NHLRC3 (NHL repeat containing 3), Sus scrofa

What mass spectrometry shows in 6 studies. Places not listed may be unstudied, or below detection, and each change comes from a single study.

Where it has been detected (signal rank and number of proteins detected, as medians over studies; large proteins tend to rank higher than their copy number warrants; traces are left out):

- pituitary gland — #1000 of 6400 (1 study)
- pancreas — #2000 of 6900 (1 study)
- kidney — #2000 of 3300 (1 study)
- liver — #2800 of 5600 (1 study)
- lung — #4200 of 6100 (1 study)
- anterior pituitary cells — #4400 of 6400 (1 study)